Homo sapiens BCL3 B-cell lymphoma 3 protein

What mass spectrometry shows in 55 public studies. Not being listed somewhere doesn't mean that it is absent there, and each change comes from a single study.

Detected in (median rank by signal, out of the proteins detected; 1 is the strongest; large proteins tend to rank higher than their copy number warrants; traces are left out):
RMG-1 cells — #1300 of 2500 (1 study)
lymphoma cell lines — #4000 of 9100 (1 study)
CD8+ CAR-T cells — #3500 of 6400 (1 study)
SUM159PT cells — #3500 of 6400 (1 study)
DKFZ-BT66 cells — #3400 of 5700 (1 study)
cholangiocytes — #4100 of 7500 (1 study)
Hs 578T cells — #3600 of 5500 (1 study)
jejunal enteroids — #4100 of 6700 (1 study)
DKFZ-BT40 cells — #3800 of 5600 (1 study)
A549-hACE2 cells — #4100 of 6700 (1 study)
LP-1 cells — #4600 of 8100 (1 study)
MDA-MB-231 cells — #3900 of 5700 (1 study)
A549-ACE2 cells (Homo sapiens with Severe acute respiratory syndrome-related coronavirus) — #3900 of 5700 (1 study)
A549-hACE2 cells (Homo sapiens with Severe acute respiratory syndrome coronavirus 2) — #4300 of 6700 (1 study)
jejunal enterocytes — #4300 of 6200 (1 study)
jejunal mucosa — #4400 of 6400 (1 study)
MD55A3 cells — #4800 of 7700 (1 study)
MCF-7 cells — #4900 of 7600 (3 studies, 3400 to 5500)
MEG-01 cells — #4900 of 7400 (1 study)
endothelial colony forming cells — #5300 of 8300 (1 study)
SH-SY5Y cells — #5300 of 8400 (1 study)
A549 cells — #5200 of 8000 (9 studies, middle half 4500 to 5400)
RC-K8 cells — #5300 of 7800 (1 study)
OPM-2 cells — #5500 of 8100 (1 study)
liver endothelial cells — #5600 of 8400 (1 study)
aortic endothelial cells — #5900 of 8600 (1 study)
HUVEC — #5900 of 8500 (1 study)
Huh7 cells — #6600 of 10000 (2 studies, 6600 to 6700)
MDA-MB-468 cells — #6900 of 11000 (1 study)
HCT116 cells — #7500 of 11000 (1 study)

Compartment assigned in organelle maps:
nucleus — U2OS cells
endoplasmic reticulum (UniProt gives nucleus and cytoplasm) — A549 cells

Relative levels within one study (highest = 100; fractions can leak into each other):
TALL-104 cells 100, HPB-ALL cells 96, CCRF-SB cells 86, COG-LL-356h cells 83, down to BE-13 cells 16

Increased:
human A431 epidermoid carcinoma cells; gefitinib (48 h) vs untreated, both with control siRNA: 1.7-fold (n=3)
cultured human brain endothelial cells; interferon gamma vs untreated: 1.7-fold (n=3)
surgically resected breast tissue from patients with triple-negative breast cancer; triple-negative breast tumor vs matched adjacent non-tumor tissue: 1.8-fold (n=9)
human Caco-2 cells; TNFa-mix vs untreated: quantified only in TNFa-mix (n=6)
human Calu-3 lung adenocarcinoma cells; ancestral SARS-CoV-2 (7 days) vs not infected: 1.3-fold (n=3)
human Calu-3 lung adenocarcinoma cells; alpha variant SARS-CoV-2 (7 days) vs not infected: 1.6-fold (n=3)
preterm infant-derived intestinal epithelial organoid monolayers; LPS and flagellin (3 h) vs untreated: 1.6-fold (n=30)
human iPSC-derived macrophages (KOLF2 line) differentiated in culture; LPS (24 h) vs unstimulated: 1.7-fold (n=3)
immortalized human KM155C25 skeletal muscle satellite cells; differentiation day 1 (24 h) vs proliferating myoblasts (day -1): 1.4-fold (n=3)
immortalized human KM155C25 skeletal muscle satellite cells; differentiation day 2 (48 h) vs proliferating myoblasts (day -1): 1.4-fold (n=3)
human LM3 hepatocellular carcinoma cells; MALAT1 knockdown vs negative control: quantified only in MALAT1 knockdown (n=3)
human MCF7 breast cancer cells; tamoxifen-resistant (TAMR) vs parental, both serum-starved and unstimulated: 3.1-fold (n=3)
human MCF7 breast cancer cells; tamoxifen-resistant (TAMR) cells with 4-hydroxytamoxifen vs parental cells in normal medium: 2.6-fold (n=3)
human MD55A3 melanoma cells; IFNγ (250 U/ml, 48 h) vs untreated: 4.7-fold (n=2)
human MEG-01 megakaryoblastic cells; wild-type FLI1 overexpression vs empty vector: 2.9-fold (n=4)
human SKOV3-IP1 ovarian cancer cells; 500 nM decitabine vs untreated: quantified only in decitabine (n=3)
human SW1222 colorectal cancer cells; hypoxia vs normoxia, both at pH 6.4: 1.7-fold (n=3)
human SW1222 colorectal cancer cells; acidic pH 6.4 vs pH 7.4, both in hypoxia: 1.9-fold (n=3)

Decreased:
human A375 melanoma cells; vemurafenib (24 h) vs untreated: 2.3-fold (n=3)
human A549 lung adenocarcinoma cells; bleomycin (60 ug/mL, 72 h) vs DMSO control: 1.6-fold (n=5)
CT5-3hTERT cancer-associated fibroblast spheroids; everolimus vs DMSO: 1.7-fold (n=3)
human HCT-116 colon cancer cells; CB039 (24 h) vs DMSO: 2-fold (n=4)
human JMSU1 bladder cancer cells; erdafitinib-resistant vs parental: 2-fold (n=3)
human MCF7 breast cancer cells; STARD7 shRNA knockdown vs control shRNA: 2.6-fold (n=3)
human MDA-MB-231 breast cancer cells; WEHI-092 (10 µM, 24 h) vs DMSO: 2-fold (n=5)
human MDA-MB-231 breast cancer cells; WEHI-092 (24 h) vs DMSO: 2-fold (n=5)
human NCI-H2030 lung cancer cells; CDS2 knockout vs control sgRNA: 1.7-fold (n=4)
human PANC-1 pancreatic carcinoma cells; vvDD-IL15 vaccinia virus infection vs mock: 1.4-fold (n=4)
human PANC-1 pancreatic carcinoma cells; vvDD-IL2 vaccinia virus infection vs mock: 1.3-fold (n=4)

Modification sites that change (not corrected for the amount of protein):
S367 phosphorylation (P20749): human BL-2 Burkitt lymphoma cells; 30 min anti-IgM stimulation vs unstimulated, both with DMSO solvent: 1.6-fold higher (n=2)
S374 phosphorylation (P20749): human cardiac myocytes (HCM) in culture; 10% serum (10 min) vs untreated: 1.7-fold lower (n=4)
S374 phosphorylation (P20749): human DLD-1 cells; 10% serum (10 min) vs untreated: 4.3-fold lower (n=4)
S374 phosphorylation (P20749): human HaCaT cells; 10% serum (10 min) vs untreated: 3.5-fold lower (n=4)
S374 phosphorylation (P20749): human MIA PaCa-2 pancreatic cancer cells; MRTX1257 (24 h) vs DMSO: 1.4-fold lower (n=4)
S374 phosphorylation (P20749): human ML-1 cells; 10% serum (10 min) vs untreated: 2-fold lower (n=4)
S374 phosphorylation (P20749): human PANC-1 pancreatic carcinoma cells; vvDD-IL2 vaccinia virus infection vs mock: 1.9-fold lower (n=4)
S374 phosphorylation (P20749): differentiated human SGBS adipocytes at day 12 vs human SGBS preadipocytes; differentiated adipocytes (solvent) vs preadipocytes: 16-fold lower (n=4)
S382 phosphorylation (P20749): human NCI-H358 lung cancer cells; MRTX1257 (72 h) vs DMSO: 1.6-fold lower (n=4)
S41 phosphorylation (P20749): human 59M ovarian cancer cells; CT45 siRNA vs control siRNA, untreated: 2.1-fold lower (n=4)
S41 phosphorylation (P20749): human HCT116 cells; Salmonella infection (30 min) vs uninfected: 1.6-fold lower (n=3)
S41 phosphorylation (P20749): human HCT116 cells; Salmonella infection for 2 h vs 30 min: 1.6-fold higher (n=3)
S41 phosphorylation (P20749): human OVCAR5 ovarian cancer cells; cisplatin for 24 h vs untreated, V5 control cells: 1.6-fold lower (n=4)
S41 phosphorylation (P20749): human OVCAR5 ovarian cancer cells; cisplatin for 24 h vs untreated, V5-CT45 cells: 2.1-fold lower (n=4)
S41 phosphorylation (P20749): human PANC-1 pancreatic carcinoma cells; vvDD-IL2 vaccinia virus infection vs mock: 1.5-fold lower (n=4)
S448 phosphorylation (P20749): human ML-1 cells; 10% serum (10 min) vs untreated: 4.4-fold higher (n=4)